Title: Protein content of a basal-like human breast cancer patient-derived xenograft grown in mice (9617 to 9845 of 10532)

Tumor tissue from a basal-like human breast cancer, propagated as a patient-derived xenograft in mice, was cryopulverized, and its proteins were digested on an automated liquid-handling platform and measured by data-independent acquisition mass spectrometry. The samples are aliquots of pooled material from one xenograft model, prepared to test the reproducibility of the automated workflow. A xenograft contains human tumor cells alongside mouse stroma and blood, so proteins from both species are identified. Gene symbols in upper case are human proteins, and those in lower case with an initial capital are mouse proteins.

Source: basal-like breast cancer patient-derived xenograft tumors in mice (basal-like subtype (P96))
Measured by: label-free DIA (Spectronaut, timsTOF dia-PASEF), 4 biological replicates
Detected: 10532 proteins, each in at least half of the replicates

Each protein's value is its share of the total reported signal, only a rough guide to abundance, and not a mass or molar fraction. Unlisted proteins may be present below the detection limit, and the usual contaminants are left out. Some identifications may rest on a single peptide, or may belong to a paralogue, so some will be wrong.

Rank,Gene,Accession,Description,Matched species,Abundance (ppm),Found in
9617,SREBF2,Q12772,Sterol regulatory element-binding protein 2,Homo sapiens,1.2,4/4
9618,Dhx36,Q8VHK9,ATP-dependent DNA/RNA helicase DHX36,Mus musculus,1.2,4/4
9619,Reps1,O54916,RalBP1-associated Eps domain-containing protein 1,Mus musculus,1.2,4/4
9620,MCM10,Q7L590,Protein MCM10 homolog,Homo sapiens,1.2,4/4
9621,Brox,Q8K2Q7,BRO1 domain-containing protein BROX,Mus musculus,1.2,4/4
9622,ERF,P50548,ETS domain-containing transcription factor ERF,Homo sapiens,1.2,4/4
9623,DHX58,Q96C10,ATP-dependent RNA helicase DHX58,Homo sapiens,1.2,4/4
9624,NR3C2,P08235,Mineralocorticoid receptor,Homo sapiens,1.2,4/4
9625,C5ar1,P30993,C5a anaphylatoxin chemotactic receptor 1,Mus musculus,1.2,4/4
9626,TMEM231,Q9H6L2,Transmembrane protein 231,Homo sapiens,1.2,4/4
9627,SRSF8,Q9BRL6,Serine/arginine-rich splicing factor 8,Homo sapiens,1.2,4/4
9628,Ephx2,P34914,Bifunctional epoxide hydrolase 2,Mus musculus,1.2,3/4
9629,Isyna1,Q9JHU9,Inositol-3-phosphate synthase 1,Mus musculus,1.2,3/4
9630,Tsfm,Q9CZR8,"Elongation factor Ts, mitochondrial",Mus musculus,1.2,3/4
9631,Bloc1s4,Q8VED2,Biogenesis of lysosome-related organelles complex 1 subunit 4,Mus musculus,1.2,3/4
9632,Smarcc2,Q6PDG5,SWI/SNF complex subunit SMARCC2,Mus musculus,1.2,4/4
9633,Cpsf2,O35218,Cleavage and polyadenylation specificity factor subunit 2,Mus musculus,1.2,4/4
9634,Msh2,P43247,DNA mismatch repair protein Msh2,Mus musculus,1.2,3/4
9635,Txlna,Q6PAM1,Alpha-taxilin,Mus musculus,1.1,4/4
9636,Nfkbie,O54910,NF-kappa-B inhibitor epsilon,Mus musculus,1.1,3/4
9637,RBAK,Q9NYW8,RB-associated KRAB zinc finger protein,Homo sapiens,1.1,4/4
9638,Cutc,Q9D8X1,Copper homeostasis protein cutC homolog,Mus musculus,1.1,4/4
9639,Pcm1,Q9R0L6,Pericentriolar material 1 protein,Mus musculus,1.1,3/4
9640,RFTN1,Q14699,Raftlin,Homo sapiens,1.1,4/4
9641,Dock9,Q8BIK4,Dedicator of cytokinesis protein 9,Mus musculus,1.1,3/4
9642,Dis3,Q9CSH3,Exosome complex exonuclease RRP44,Mus musculus,1.1,3/4
9643,Nt5c2,Q3V1L4,Cytosolic purine 5'-nucleotidase,Mus musculus,1.1,4/4
9644,Ctnna3,Q65CL1,Catenin alpha-3,Mus musculus,1.1,4/4
9645,CD320,Q9NPF0,CD320 antigen,Homo sapiens,1.1,4/4
9646,RBL2,Q08999,Retinoblastoma-like protein 2,Homo sapiens,1.1,4/4
9647,Srp9,P49962,Signal recognition particle 9 kDa protein,Mus musculus,1.1,4/4
9648,Ankle2,Q6P1H6,Ankyrin repeat and LEM domain-containing protein 2,Mus musculus,1.1,4/4
9649,BUB1,O43683,Mitotic checkpoint serine/threonine-protein kinase BUB1,Homo sapiens,1.1,4/4
9650,FAM171A1,Q5VUB5,Protein FAM171A1,Homo sapiens,1.1,4/4
9651,Cep350,E9Q309,Centrosome-associated protein 350,Mus musculus,1.1,3/4
9652,ANO6,Q4KMQ2,Anoctamin-6,Homo sapiens,1.1,4/4
9653,Cux1,P53564,Homeobox protein cut-like 1,Mus musculus,1.1,4/4
9654,MYBL2,P10244,Myb-related protein B,Homo sapiens,1.1,4/4
9655,Kpna1,Q60960,Importin subunit alpha-5,Mus musculus,1.1,4/4
9656,Ugt8,Q64676,2-hydroxyacylsphingosine 1-beta-galactosyltransferase,Mus musculus,1.1,4/4
9657,TGFBR3,Q03167,Transforming growth factor beta receptor type 3,Homo sapiens,1.1,4/4
9658,MELK,Q14680,Maternal embryonic leucine zipper kinase,Homo sapiens,1.1,4/4
9659,FZD6,O60353,Frizzled-6,Homo sapiens,1.1,4/4
9660,MINDY4,Q4G0A6,Probable ubiquitin carboxyl-terminal hydrolase MINDY-4,Homo sapiens,1.1,4/4
9661,Atp9a,O70228,Probable phospholipid-transporting ATPase IIA,Mus musculus,1.1,4/4
9662,Prpf6,Q91YR7,Pre-mRNA-processing factor 6,Mus musculus,1.1,4/4
9663,Srpra,Q9DBG7,Signal recognition particle receptor subunit alpha,Mus musculus,1.1,4/4
9664,Ovca2,Q9D7E3,Esterase OVCA2,Mus musculus,1.1,4/4
9665,Arhgap10,Q6Y5D8,Rho GTPase-activating protein 10,Mus musculus,1.1,2/4
9666,Srp19,Q9D7A6,Signal recognition particle 19 kDa protein,Mus musculus,1.1,4/4
9667,Map4k5,Q8BPM2,Mitogen-activated protein kinase kinase kinase kinase 5,Mus musculus,1.1,4/4
9668,Appl1,Q8K3H0,DCC-interacting protein 13-alpha,Mus musculus,1.1,4/4
9669,Abhd5,Q9DBL9,1-acylglycerol-3-phosphate O-acyltransferase ABHD5,Mus musculus,1.1,4/4
9670,PEX10,O60683,Peroxisome biogenesis factor 10,Homo sapiens,1.1,4/4
9671,TRIM5,Q9C035,Tripartite motif-containing protein 5,Homo sapiens,1.1,4/4
9672,ZNF189,O75820,Zinc finger protein 189,Homo sapiens,1.1,4/4
9673,PEAK1,Q9H792,Inactive tyrosine-protein kinase PEAK1,Homo sapiens,1.1,4/4
9674,MREG,Q8N565,Melanoregulin,Homo sapiens,1.1,4/4
9675,Nek7,Q9ES74,Serine/threonine-protein kinase Nek7,Mus musculus,1.1,4/4
9676,CNOT6,Q9ULM6,CCR4-NOT transcription complex subunit 6,Homo sapiens,1.1,2/4
9677,SRGAP1,Q7Z6B7,SLIT-ROBO Rho GTPase-activating protein 1,Homo sapiens,1.1,4/4
9678,Mcm2,P97310,DNA replication licensing factor MCM2,Mus musculus,1.1,3/4
9679,SMIM26,A0A096LP01,Small integral membrane protein 26,Homo sapiens,1.1,4/4
9680,Nsun2,Q1HFZ0,RNA cytosine C(5)-methyltransferase NSUN2,Mus musculus,1.1,4/4
9681,HAUS7,Q99871,HAUS augmin-like complex subunit 7,Homo sapiens,1.1,4/4
9682,SCGB3A1,Q96QR1,Secretoglobin family 3A member 1,Homo sapiens,1.1,4/4
9683,DTX2,Q86UW9,Probable E3 ubiquitin-protein ligase DTX2,Homo sapiens,1.1,4/4
9684,Purb,O35295,Transcriptional regulator protein Pur-beta,Mus musculus,1.1,4/4
9685,Ifitm2,Q99J93,Interferon-induced transmembrane protein 2,Mus musculus,1.1,4/4
9686,LIAS,O43766,"Lipoyl synthase, mitochondrial",Homo sapiens,1.1,4/4
9687,MAP3K6,O95382,Mitogen-activated protein kinase kinase kinase 6,Homo sapiens,1.1,4/4
9688,Plcb2,A3KGF7,"1-phosphatidylinositol 4,5-bisphosphate phosphodiesterase beta-2",Mus musculus,1.1,4/4
9689,MON1A,Q86VX9,Vacuolar fusion protein MON1 homolog A,Homo sapiens,1.1,4/4
9690,Trem2,Q99NH8,Triggering receptor expressed on myeloid cells 2,Mus musculus,1.1,4/4
9691,UBXN8,O00124,UBX domain-containing protein 8,Homo sapiens,1.1,4/4
9692,ESCO2,Q56NI9,N-acetyltransferase ESCO2,Homo sapiens,1.1,4/4
9693,Cradd,O88843,Death domain-containing protein CRADD,Mus musculus,1.1,3/4
9694,HPDL,Q96IR7,4-hydroxyphenylpyruvate dioxygenase-like protein,Homo sapiens,1.1,4/4
9695,Fkbp14,P59024,Peptidyl-prolyl cis-trans isomerase FKBP14,Mus musculus,1.1,4/4
9696,Ddx18,Q8K363,ATP-dependent RNA helicase DDX18,Mus musculus,1.1,4/4
9697,Znf532,Q6NXK2,Zinc finger protein 532,Mus musculus,1.1,3/4
9698,Ifi203,O35368,Interferon-activable protein 203,Mus musculus,1.1,4/4
9699,Sccpdh,Q8R127,Saccharopine dehydrogenase-like oxidoreductase,Mus musculus,1.1,4/4
9700,Rwdd1,Q9CQK7,RWD domain-containing protein 1,Mus musculus,1.1,3/4
9701,Ccar1,Q8CH18,Cell division cycle and apoptosis regulator protein 1,Mus musculus,1.1,4/4
9702,SULT1A2,P50226,Sulfotransferase 1A2,Homo sapiens,1.1,2/4
9703,Dpf2,Q61103,Zinc finger protein ubi-d4,Mus musculus,1.1,4/4
9704,Saa1,P05366,Serum amyloid A-1 protein,Mus musculus,1.1,4/4
9705,Cfdp1,O88271,Craniofacial development protein 1,Mus musculus,1.1,4/4
9706,Hyal1,Q91ZJ9,Hyaluronidase-1,Mus musculus,1.1,4/4
9707,C5orf63,A6NC05,Glutaredoxin-like protein C5orf63,Homo sapiens,1,4/4
9708,ARHGEF17,Q96PE2,Rho guanine nucleotide exchange factor 17,Homo sapiens,1,4/4
9709,HELB,Q8NG08,DNA helicase B,Homo sapiens,1,4/4
9710,Spast,Q9QYY8,Spastin,Mus musculus,1,4/4
9711,ALPK1,Q96QP1,Alpha-protein kinase 1,Homo sapiens,1,4/4
9712,Tnnt1,O88346,"Troponin T, slow skeletal muscle",Mus musculus,1,4/4
9713,Toe1,Q9D2E2,Target of EGR1 protein 1,Mus musculus,1,4/4
9714,Acad10,Q8K370,Acyl-CoA dehydrogenase family member 10,Mus musculus,1,4/4
9715,PLOD2,O00469,"Procollagen-lysine,2-oxoglutarate 5-dioxygenase 2",Homo sapiens,1,2/4
9716,Ttc1,Q91Z38,Tetratricopeptide repeat protein 1,Mus musculus,1,4/4
9717,Znrf2,Q71FD5,E3 ubiquitin-protein ligase ZNRF2,Mus musculus,1,4/4
9718,Rer1,Q9CQU3,Protein RER1,Mus musculus,1,4/4
9719,Acaca,Q5SWU9,Acetyl-CoA carboxylase 1,Mus musculus,1,3/4
9720,FOSL2,P15408,Fos-related antigen 2,Homo sapiens,1,4/4
9721,Ubfd1,Q78JW9,Ubiquitin domain-containing protein UBFD1,Mus musculus,1,2/4
9722,SLC15A4,Q8N697,Solute carrier family 15 member 4,Homo sapiens,1,3/4
9723,Celf1,P28659,CUGBP Elav-like family member 1,Mus musculus,1,4/4
9724,ZNF746,Q6NUN9,Zinc finger protein 746,Homo sapiens,1,4/4
9725,NFAT5,O94916,Nuclear factor of activated T-cells 5,Homo sapiens,1,4/4
9726,Pcid2,Q8BFV2,PCI domain-containing protein 2,Mus musculus,1,4/4
9727,Vps45,P97390,Vacuolar protein sorting-associated protein 45,Mus musculus,1,4/4
9728,ATP9B,O43861,Probable phospholipid-transporting ATPase IIB,Homo sapiens,1,4/4
9729,Wdr6,Q99ME2,tRNA (34-2'-O)-methyltransferase regulator WDR6,Mus musculus,1,4/4
9730,AGGF1,Q8N302,Angiogenic factor with G patch and FHA domains 1,Homo sapiens,1,4/4
9731,Mpc2,Q9D023,Mitochondrial pyruvate carrier 2,Mus musculus,1,4/4
9732,Mrps34,Q9JIK9,Small ribosomal subunit protein mS34,Mus musculus,1,4/4
9733,Prodh,Q9WU79,"Proline dehydrogenase 1, mitochondrial",Mus musculus,1,4/4
9734,Cdk11b,P24788,Cyclin-dependent kinase 11B,Mus musculus,1,3/4
9735,Pfdn1,Q9CWM4,Prefoldin subunit 1,Mus musculus,1,4/4
9736,GMCL1,Q96IK5,Germ cell-less protein-like 1,Homo sapiens,1,4/4
9737,Apobec1,P51908,C->U-editing enzyme APOBEC-1,Mus musculus,1,4/4
9738,Ank3,G5E8K5,Ankyrin-3,Mus musculus,1,3/4
9739,Rgs3,Q9DC04,Regulator of G-protein signaling 3,Mus musculus,1,4/4
9740,Nedd1,P33215,Protein NEDD1,Mus musculus,1,4/4
9741,GAL,P22466,Galanin peptides,Homo sapiens,1,4/4
9742,AADAT,Q8N5Z0,"Kynurenine/alpha-aminoadipate aminotransferase, mitochondrial",Homo sapiens,1,4/4
9743,F11r,O88792,Junctional adhesion molecule A,Mus musculus,1,4/4
9744,TERF1,P54274,Telomeric repeat-binding factor 1,Homo sapiens,1,4/4
9745,NOMO1,Q15155,BOS complex subunit NOMO1,Homo sapiens,1,4/4
9746,Lig3,P97386,DNA ligase 3,Mus musculus,1,4/4
9747,Cops7a,Q9CZ04,COP9 signalosome complex subunit 7a,Mus musculus,1,4/4
9748,ZBTB24,O43167,Zinc finger and BTB domain-containing protein 24,Homo sapiens,1,2/4
9749,Cers2,Q924Z4,Ceramide synthase 2,Mus musculus,1,4/4
9750,EXD3,Q8N9H8,Exonuclease mut-7 homolog,Homo sapiens,0.99,4/4
9751,RILP,Q96NA2,Rab-interacting lysosomal protein,Homo sapiens,0.99,4/4
9752,NFATC1,O95644,"Nuclear factor of activated T-cells, cytoplasmic 1",Homo sapiens,0.99,4/4
9753,SLC35F2,Q8IXU6,Solute carrier family 35 member F2,Homo sapiens,0.99,4/4
9754,INAVA,Q3KP66,Innate immunity activator protein,Homo sapiens,0.99,3/4
9755,Tmem168,Q91VX9,Transmembrane protein 168,Mus musculus,0.98,4/4
9756,RIPK4,P57078,Receptor-interacting serine/threonine-protein kinase 4,Homo sapiens,0.98,4/4
9757,Tubg1,P83887,Tubulin gamma-1 chain,Mus musculus,0.98,3/4
9758,Ptms,Q9D0J8,Parathymosin,Mus musculus,0.97,4/4
9759,Stat6,P52633,Signal transducer and transcription activator 6,Mus musculus,0.97,4/4
9760,Wdr81,Q5ND34,WD repeat-containing protein 81,Mus musculus,0.97,4/4
9761,COQ2,Q96H96,"4-hydroxybenzoate polyprenyltransferase, mitochondrial",Homo sapiens,0.97,4/4
9762,ARMCX2,Q7L311,Armadillo repeat-containing X-linked protein 2,Homo sapiens,0.97,4/4
9763,NIN,Q8N4C6,Ninein,Homo sapiens,0.96,4/4
9764,MLXIPL,Q9NP71,Carbohydrate-responsive element-binding protein,Homo sapiens,0.96,4/4
9765,Kpna6,O35345,Importin subunit alpha-7,Mus musculus,0.96,4/4
9766,C6orf120,Q7Z4R8,UPF0669 protein C6orf120,Homo sapiens,0.96,4/4
9767,DNAH12,Q6ZR08,Dynein axonemal heavy chain 12,Homo sapiens,0.96,4/4
9768,L1RE1,Q9UN81,LINE-1 retrotransposable element ORF1 protein,Homo sapiens,0.96,3/4
9769,Nfkb1,P25799,Nuclear factor NF-kappa-B p105 subunit,Mus musculus,0.96,4/4
9770,TPK1,Q9H3S4,Thiamine pyrophosphokinase 1,Homo sapiens,0.96,4/4
9771,Mcm3ap,Q9WUU9,Germinal-center associated nuclear protein,Mus musculus,0.96,3/4
9772,Strap,Q9Z1Z2,Serine-threonine kinase receptor-associated protein,Mus musculus,0.95,4/4
9773,Cdkn2aip,Q8BI72,CDKN2A-interacting protein,Mus musculus,0.95,3/4
9774,ZNF45,Q02386,Zinc finger protein 45,Homo sapiens,0.95,4/4
9775,Pds5a,Q6A026,Sister chromatid cohesion protein PDS5 homolog A,Mus musculus,0.95,4/4
9776,ADGRG2,Q8IZP9,Adhesion G-protein coupled receptor G2,Homo sapiens,0.95,4/4
9777,Psmd2,Q8VDM4,26S proteasome non-ATPase regulatory subunit 2,Mus musculus,0.95,4/4
9778,TSC22D2,O75157,TSC22 domain family protein 2,Homo sapiens,0.95,4/4
9779,Rgcc,Q9DBX1,Regulator of cell cycle RGCC,Mus musculus,0.95,4/4
9780,Aatf,Q9JKX4,Protein AATF,Mus musculus,0.95,3/4
9781,Mpp7,Q8BVD5,MAGUK p55 subfamily member 7,Mus musculus,0.95,4/4
9782,Cops6,O88545,COP9 signalosome complex subunit 6,Mus musculus,0.95,4/4
9783,Dck,P43346,Deoxycytidine kinase,Mus musculus,0.95,4/4
9784,St3gal6,Q8VIB3,"Type 2 lactosamine alpha-2,3-sialyltransferase",Mus musculus,0.95,4/4
9785,CLDND1,Q9NY35,Claudin domain-containing protein 1,Homo sapiens,0.95,4/4
9786,Vapb,Q9QY76,Vesicle-associated membrane protein-associated protein B,Mus musculus,0.94,4/4
9787,F11,P03951,Coagulation factor XI,Homo sapiens,0.94,4/4
9788,Cemip,Q8BI06,Cell migration-inducing and hyaluronan-binding protein,Mus musculus,0.94,4/4
9789,CPN1,P15169,Carboxypeptidase N catalytic chain,Homo sapiens,0.94,3/4
9790,Pmvk,Q9D1G2,Phosphomevalonate kinase,Mus musculus,0.94,2/4
9791,Rp2,Q9EPK2,Protein XRP2,Mus musculus,0.93,4/4
9792,Gsk3a,Q2NL51,Glycogen synthase kinase-3 alpha,Mus musculus,0.93,3/4
9793,Znf830,Q8R1N0,Zinc finger protein 830,Mus musculus,0.93,4/4
9794,AKAP5,P24588,A-kinase anchor protein 5,Homo sapiens,0.93,4/4
9795,RAB36,O95755,Ras-related protein Rab-36,Homo sapiens,0.93,4/4
9796,Mrpl11,Q9CQF0,Large ribosomal subunit protein uL11m,Mus musculus,0.93,4/4
9797,Elane,Q3UP87,Neutrophil elastase,Mus musculus,0.92,4/4
9798,Irf2bp2,E9Q1P8,Interferon regulatory factor 2-binding protein 2,Mus musculus,0.92,4/4
9799,Vps51,Q3UVL4,Vacuolar protein sorting-associated protein 51 homolog,Mus musculus,0.92,4/4
9800,Surf6,P70279,Surfeit locus protein 6,Mus musculus,0.92,4/4
9801,Nemf,Q8CCP0,Ribosome quality control complex subunit NEMF,Mus musculus,0.92,4/4
9802,Emg1,O35130,Ribosomal RNA small subunit methyltransferase NEP1,Mus musculus,0.92,4/4
9803,Tp53bp1,P70399,TP53-binding protein 1,Mus musculus,0.92,4/4
9804,Steap4,Q923B6,Metalloreductase STEAP4,Mus musculus,0.92,4/4
9805,CDK11A,Q9UQ88,Cyclin-dependent kinase 11A,Homo sapiens,0.92,3/4
9806,Nptn,P97300,Neuroplastin,Mus musculus,0.92,2/4
9807,Ripor1,Q68FE6,Rho family-interacting cell polarization regulator 1,Mus musculus,0.92,4/4
9808,Qtrt1,Q9JMA2,Queuine tRNA-ribosyltransferase catalytic subunit 1,Mus musculus,0.91,2/4
9809,ZNF320/ZNF845,A2RRD8,Zinc finger protein 320,Homo sapiens,0.91,4/4
9810,PIGX,Q8TBF5,"GPI alpha-1,4-mannosyltransferase I, stabilizing subunit",Homo sapiens,0.91,4/4
9811,Diablo,Q9JIQ3,Diablo IAP-binding mitochondrial protein,Mus musculus,0.91,4/4
9812,Pstpip1,P97814,Proline-serine-threonine phosphatase-interacting protein 1,Mus musculus,0.91,3/4
9813,TCF12,Q99081,Transcription factor 12,Homo sapiens,0.91,4/4
9814,C19orf53,Q9UNZ5,Leydig cell tumor 10 kDa protein homolog,Homo sapiens,0.91,4/4
9815,Endog,O08600,"Endonuclease G, mitochondrial",Mus musculus,0.9,4/4
9816,Prag1,Q571I4,Inactive tyrosine-protein kinase PRAG1,Mus musculus,0.9,2/4
9817,PGAM4,Q8N0Y7,Probable phosphoglycerate mutase 4,Homo sapiens,0.9,4/4
9818,Nup107,Q8BH74,Nuclear pore complex protein Nup107,Mus musculus,0.9,3/4
9819,Ndufv3,Q8BK30,"NADH dehydrogenase [ubiquinone] flavoprotein 3, mitochondrial",Mus musculus,0.9,4/4
9820,Ppox,P51175,Protoporphyrinogen oxidase,Mus musculus,0.9,4/4
9821,CASKIN1,Q8WXD9,Caskin-1,Homo sapiens,0.9,4/4
9822,NDFIP2,Q9NV92,NEDD4 family-interacting protein 2,Homo sapiens,0.89,4/4
9823,SPPL2B,Q8TCT7,Signal peptide peptidase-like 2B,Homo sapiens,0.89,4/4
9824,Arhgef12,Q8R4H2,Rho guanine nucleotide exchange factor 12,Mus musculus,0.89,4/4
9825,Inpp5b,Q8K337,"Type II inositol 1,4,5-trisphosphate 5-phosphatase",Mus musculus,0.89,3/4
9826,Fmo4,Q8VHG0,Dimethylaniline monooxygenase [N-oxide-forming] 4,Mus musculus,0.89,4/4
9827,Agtpbp1,Q641K1,Cytosolic carboxypeptidase 1,Mus musculus,0.89,3/4
9828,MIB2,Q96AX9,E3 ubiquitin-protein ligase MIB2,Homo sapiens,0.89,3/4
9829,Q9CRC3,Q9CRC3,UPF0235 protein C15orf40 homolog,Mus musculus,0.88,4/4
9830,Rad50,P70388,DNA repair protein RAD50,Mus musculus,0.88,2/4
9831,Utp15,Q8C7V3,U3 small nucleolar RNA-associated protein 15 homolog,Mus musculus,0.88,4/4
9832,KAT14,Q9H8E8,Cysteine-rich protein 2-binding protein,Homo sapiens,0.88,4/4
9833,BRF2,Q9HAW0,Transcription factor IIIB 50 kDa subunit,Homo sapiens,0.88,4/4
9834,HILPDA,Q9Y5L2,Hypoxia-inducible lipid droplet-associated protein,Homo sapiens,0.88,4/4
9835,Lamtor1,Q9CQ22,Ragulator complex protein LAMTOR1,Mus musculus,0.88,2/4
9836,PINX1,Q96BK5,PIN2/TERF1-interacting telomerase inhibitor 1,Homo sapiens,0.88,4/4
9837,Armc6,Q8BNU0,Armadillo repeat-containing protein 6,Mus musculus,0.88,4/4
9838,Ift20,Q61025,Intraflagellar transport protein 20 homolog,Mus musculus,0.88,3/4
9839,SULF2,Q8IWU5,Extracellular sulfatase Sulf-2,Homo sapiens,0.88,4/4
9840,Ssrp1,Q08943,FACT complex subunit SSRP1,Mus musculus,0.87,4/4
9841,SMIM22,K7EJ46,Small integral membrane protein 22,Homo sapiens,0.87,4/4
9842,Coq8a,Q60936,"Atypical kinase COQ8A, mitochondrial",Mus musculus,0.87,4/4
9843,TIPIN,Q9BVW5,TIMELESS-interacting protein,Homo sapiens,0.87,4/4
9844,Glipr2,Q9CYL5,Golgi-associated plant pathogenesis-related protein 1,Mus musculus,0.87,4/4
9845,Scyl2,Q8CFE4,SCY1-like protein 2,Mus musculus,0.87,2/4